== Proteins of the human PANC-1 pancreatic cancer cell line [1-164 of 329] ==

PANC-1 is a cell line derived from a human pancreatic ductal carcinoma and is known for a partly mesenchymal character. Whole-cell lysates of cells grown in RPMI-1640 with fetal bovine serum were analysed by label-free shotgun LC-MS/MS, with proteins quantified by spectral counting.

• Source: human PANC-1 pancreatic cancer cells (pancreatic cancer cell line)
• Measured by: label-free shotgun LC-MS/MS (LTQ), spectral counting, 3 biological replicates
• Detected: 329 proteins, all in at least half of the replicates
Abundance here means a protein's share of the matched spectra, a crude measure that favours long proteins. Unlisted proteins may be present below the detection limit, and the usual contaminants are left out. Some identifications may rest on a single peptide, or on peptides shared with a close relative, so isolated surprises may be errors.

Vimentin (VIM): 3.6%; Actin, cytoplasmic 2 (ACTG1): 1.9%; Alpha-actinin-4 (ACTN4): 1.9%; Pyruvate kinase PKM (PKM): 1.8%; Heat shock protein HSP 90-beta (HSP90AB1): 1.7%; Keratin, type II cytoskeletal 8 (KRT8): 1.7%; Tubulin beta chain (TUBB): 1.3%; Actin, aortic smooth muscle (ACTA2): 1.3%; Tubulin alpha-1B chain (TUBA1B): 1.2%; Tubulin beta-4B chain (TUBB4B): 1.2%; Heat shock cognate 71 kDa protein (HSPA8): 1.2%; Elongation factor 1-alpha 1 (EEF1A1): 1.1%; Alpha-enolase (ENO1): 1.1%; Heat shock protein HSP 90-alpha (HSP90AA1): 1%.
Tubulin beta-2A chain (TUBB2A): 1%; Glyceraldehyde-3-phosphate dehydrogenase (GAPDH): 0.99%; Tubulin beta-4A chain (TUBB4A): 0.97%; 60 kDa heat shock protein, mitochondrial (HSPD1): 0.96%; Keratin, type I cytoskeletal 19 (KRT19): 0.94%; Tubulin beta-3 chain (TUBB3): 0.9%; Tubulin alpha-3C chain (TUBA3C): 0.87%; Tubulin alpha-1A chain (TUBA1A): 0.84%, seen in 2 of 3; Fructose-bisphosphate aldolase A (ALDOA): 0.82%; Annexin A2 (ANXA2): 0.81%; Beta-actin-like protein 2 (ACTBL2): 0.8%; Alpha-actinin-1 (ACTN1): 0.78%; Prelamin-A/C (LMNA): 0.77%; Tubulin alpha-4A chain (TUBA4A): 0.76%.
Histone H4 (H4C1): 0.75%; Elongation factor 2 (EEF2): 0.74%; Keratin, type I cytoskeletal 18 (KRT18): 0.7%; Tubulin alpha-1C chain (TUBA1C): 0.69%, seen in 2 of 3; Tubulin alpha-3E chain (TUBA3E): 0.68%; Elongation factor 1-alpha 2 (EEF1A2): 0.68%; Peptidyl-prolyl cis-trans isomerase A (PPIA): 0.68%; Myosin-9 (MYH9): 0.64%; Phosphoglycerate kinase 1 (PGK1): 0.62%; Putative annexin A2-like protein (ANXA2P2): 0.59%; Putative heat shock protein HSP 90-beta-3 (HSP90AB3P): 0.52%; Tubulin beta-6 chain (TUBB6): 0.52%; 78 kDa glucose-regulated protein (HSPA5): 0.52%; POTE ankyrin domain family member E (POTEE): 0.5%.
Tubulin alpha-8 chain (TUBA8): 0.5%; Peroxiredoxin-1 (PRDX1): 0.5%; Nucleophosmin (NPM1): 0.45%; Galectin-1 (LGALS1): 0.45%; Stress-70 protein, mitochondrial (HSPA9): 0.45%; Tubulin beta-8 chain-like protein LOC260334 (TBB8L_HUMAN): 0.43%; Malate dehydrogenase, mitochondrial (MDH2): 0.43%; Profilin-1 (PFN1): 0.43%; Histone H2A type 1-D (H2AC7): 0.43%; Ezrin (EZR): 0.43%; Keratin, type II cytoskeletal 7 (KRT7): 0.43%; Neuroblast differentiation-associated protein AHNAK (AHNAK): 0.41%; L-lactate dehydrogenase A chain (LDHA): 0.4%; Heterogeneous nuclear ribonucleoproteins A2/B1 (HNRNPA2B1): 0.4%.
Heat shock-related 70 kDa protein 2 (HSPA2): 0.4%; Heterogeneous nuclear ribonucleoproteins C1/C2 (HNRNPC): 0.4%; Nucleoside diphosphate kinase B (NME2): 0.38%; Peripherin (PRPH): 0.38%; Moesin (MSN): 0.38%; Histone H2B type 1-B (H2BC3): 0.38%; Nucleoside diphosphate kinase A (NME1): 0.38%; Histone H2A type 1-C (H2AC6): 0.38%; Eukaryotic initiation factor 4A-I (EIF4A1): 0.37%; Vinculin (VCL): 0.37%; 14-3-3 protein theta (YWHAQ): 0.36%; Cofilin-1 (CFL1): 0.36%; L-lactate dehydrogenase B chain (LDHB): 0.36%; Nucleolin (NCL): 0.36%.
Putative heat shock protein HSP 90-beta 2 (HSP90AB2P): 0.35%; Histone H2B type 1-L (H2BC13): 0.35%; POTE ankyrin domain family member F (POTEF): 0.35%; Desmin (DES): 0.35%; Histone H2A type 1-B/E (H2AC4): 0.34%; Protein disulfide-isomerase (P4HB): 0.33%; Protein disulfide-isomerase A3 (PDIA3): 0.33%; 14-3-3 protein zeta/delta (YWHAZ): 0.33%; Histone H2B type 3-B (H2BC26): 0.33%; 10 kDa heat shock protein, mitochondrial (HSPE1): 0.33%; T-complex protein 1 subunit alpha (TCP1): 0.33%; Triosephosphate isomerase (TPI1): 0.32%; T-complex protein 1 subunit beta (CCT2): 0.32%; Tubulin beta-8 chain (TUBB8): 0.32%, seen in 2 of 3.
Endoplasmin (HSP90B1): 0.31%; 14-3-3 protein beta/alpha (YWHAB): 0.31%; T-complex protein 1 subunit gamma (CCT3): 0.31%; Heat shock protein HSP 90-alpha A2 (HSP90AA2P): 0.3%; Elongation factor 1-gamma (EEF1G): 0.29%; ATP synthase F(1) complex subunit beta, mitochondrial (ATP5F1B): 0.29%; Filamin-A (FLNA): 0.28%; Large ribosomal subunit protein uL4 (RPL4): 0.28%; Annexin A5 (ANXA5): 0.28%; Heterogeneous nuclear ribonucleoprotein M (HNRNPM): 0.28%; Putative heat shock protein HSP 90-alpha A4 (HSP90AA4P): 0.28%; GTP-binding nuclear protein Ran (RAN): 0.28%; Protein S100-A11 (S100A11): 0.28%; Stathmin (STMN1): 0.26%.
Elongation factor 1-delta (EEF1D): 0.26%; T-complex protein 1 subunit zeta (CCT6A): 0.26%; Radixin (RDX): 0.26%; Heat shock 70 kDa protein 1-like (HSPA1L): 0.26%; T-complex protein 1 subunit delta (CCT4): 0.25%; Small ribosomal subunit protein uS8 (RPS15A): 0.24%; POTE ankyrin domain family member I (POTEI): 0.24%; Small ribosomal subunit protein uS5 (RPS2): 0.24%; T-complex protein 1 subunit theta (CCT8): 0.24%; Guanine nucleotide-binding protein subunit beta-2-like 1 (GNB2L1): 0.24%; Heat shock 70 kDa protein 1A/1B (HSPA1A): 0.24%; Glial fibrillary acidic protein (GFAP): 0.24%; Large ribosomal subunit protein eL6 (RPL6): 0.23%; T-complex protein 1 subunit eta (CCT7): 0.23%.
CD44 antigen (CD44): 0.23%; Alpha-actinin-3 (ACTN3): 0.23%; Putative beta-actin-like protein 3 (POTEKP): 0.23%; Myosin light polypeptide 6 (MYL6): 0.23%; Transketolase (TKT): 0.22%; Heat shock 70 kDa protein 6 (HSPA6): 0.22%; ATP synthase F(1) complex subunit alpha, mitochondrial (ATP5F1A): 0.21%; Histone H2A type 1-A (H2AC1): 0.21%; Histone H2B type 1-A (H2BC1): 0.21%; Tubulin beta-1 chain (TUBB1): 0.21%; Eukaryotic initiation factor 4A-II (EIF4A2): 0.21%; Transitional endoplasmic reticulum ATPase (VCP): 0.19%; Large ribosomal subunit protein uL3 (RPL3): 0.19%; Histone H2A.V (H2AZ2): 0.19%.
POTE ankyrin domain family member J (POTEJ): 0.19%; Large ribosomal subunit protein uL30 (RPL7): 0.19%; 14-3-3 protein eta (YWHAH): 0.19%; 14-3-3 protein epsilon (YWHAE): 0.19%; Phosphoglycerate mutase 1 (PGAM1): 0.19%; Parkinson disease protein 7 (PARK7): 0.19%; ADP/ATP translocase 2 (SLC25A5): 0.19%; 14-3-3 protein gamma (YWHAG): 0.18%, seen in 2 of 3; Small ribosomal subunit protein eS1 (RPS3A): 0.18%; Heterogeneous nuclear ribonucleoprotein K (HNRNPK): 0.17%; Chloride intracellular channel protein 1 (CLIC1): 0.17%; Large ribosomal subunit protein eL18 (RPL18): 0.17%; Heat shock protein beta-1 (HSPB1): 0.17%; Beta-enolase (ENO3): 0.17%.
Putative nucleoside diphosphate kinase (NME2P1): 0.17%; Nucleosome assembly protein 1-like 1 (NAP1L1): 0.17%; Stathmin-2 (STMN2): 0.17%; Mitochondrial import inner membrane translocase subunit TIM50 (TIMM50): 0.17%; Transgelin-2 (TAGLN2): 0.17%; Large ribosomal subunit protein P2 (RPLP2): 0.17%; Heterogeneous nuclear ribonucleoprotein C-like 1 (HNRNPCL1): 0.17%; Large ribosomal subunit protein eL15 (RPL15): 0.16%; Delta(3,5)-Delta(2,4)-dienoyl-CoA isomerase, mitochondrial (ECH1): 0.16%; Tubulin-specific chaperone A (TBCA): 0.16%; Macrophage migration inhibitory factor (MIF): 0.16%; Tropomyosin alpha-3 chain (TPM3): 0.16%; Putative histone H2B type 2-C (H2BC20P): 0.16%; Glucose-6-phosphate isomerase (GPI): 0.16%.
Histone H2A type 2-B (H2AC21): 0.16%; T-complex protein 1 subunit epsilon (CCT5): 0.16%; Small ribosomal subunit protein uS13 (RPS18): 0.16%; Histone H2AX (H2AX): 0.16%; Large ribosomal subunit protein uL11 (RPL12): 0.16%; Phosphoglycerate kinase 2 (PGK2): 0.15%; Importin-7 (IPO7): 0.15%; Plectin (PLEC): 0.15%; Filamin-B (FLNB): 0.14%; X-ray repair cross-complementing protein 5 (XRCC5): 0.14%.

Vimentin is the most abundant protein, yet keratins 8, 19 and 18 also rank high, reflecting the mixed epithelial and mesenchymal features of this line. Glycolytic enzymes, chaperones and tubulins make up much of the rest of the top. The smooth muscle actin likely arises from peptides shared with cytoplasmic actins.